Title: Rattus norvegicus RNA binding motif protein 26 (Rbm26)

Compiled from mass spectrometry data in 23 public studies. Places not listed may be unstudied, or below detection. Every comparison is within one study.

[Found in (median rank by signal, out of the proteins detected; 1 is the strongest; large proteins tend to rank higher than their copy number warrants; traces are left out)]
R28 cells  rank 320 of 4200 (1 study)
heart primordium  rank 1300 of 7200 (1 study)
INS-1 cells  rank 1100 of 5000 (1 study)
primitive heart tube  rank 1600 of 7100 (1 study)
cortical neurons  rank 2100 of 4700 (1 study)
hippocampus  rank 3100 of 8000 (3 studies, 3000 to 4800)
cultured neuronal cells  rank 2800 of 6300 (1 study)
atrial cardiomyocytes  rank 2400 of 4400 (1 study)
neurointermediate lobe of pituitary  rank 3100 of 7000 (1 study)
testis  rank 2800 of 5600 (1 study)
INS-1E cells  rank 3800 of 10000 (1 study)
liver  rank 2300 of 3400 (3 studies, 1600 to 4200)
bone marrow mesenchymal stromal cells  rank 3600 of 7300 (1 study)
cerebellum molecular layer  rank 3000 of 5100 (1 study)
NR8383 cells  rank 3300 of 6000 (1 study)
left atrium  rank 3500 of 5600 (1 study)
kidney  rank 4100 of 7600 (2 studies, 3700 to 4500)
right atrium  rank 3600 of 5700 (1 study)
heart  rank 3900 of 6500 (2 studies, 3600 to 4200)
left ventricle  rank 3600 of 5400 (1 study)

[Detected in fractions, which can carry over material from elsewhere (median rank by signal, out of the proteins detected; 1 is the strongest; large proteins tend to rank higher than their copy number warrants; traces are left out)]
forebrain, nucleus  rank 240 of 850 (1 study)
INS-1E cells, membranes  rank 2000 of 9300 (1 study)
INS-1E cells, nucleus  rank 2300 of 9300 (1 study)

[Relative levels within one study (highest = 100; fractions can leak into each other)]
fractions of INS-1E cells: membranes 100, nucleus 86, whole 39, cytoplasm 8

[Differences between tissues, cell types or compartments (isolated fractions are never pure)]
Rattus norvegicus INS-1E cells; cytoplasm vs total lysate: 7.6x lower (n=3)
Rattus norvegicus INS-1E cells; membrane fraction vs total lysate: 2.1x higher (n=3)
Rattus norvegicus INS-1E cells; nucleus vs total lysate: 2.1x higher (n=3)
Rattus norvegicus; testis vs kidney: 4.1x higher (n=4)

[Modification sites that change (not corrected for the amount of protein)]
S528 phosphorylation (D3ZRC3): differentiated rat L6 myotubes; hyperosmotic stress vs untreated: 1.9x higher (n=3)
S626 phosphorylation (D3ZRC3): differentiated rat L6 myotubes; hyperosmotic stress vs untreated: 2.1x higher (n=3)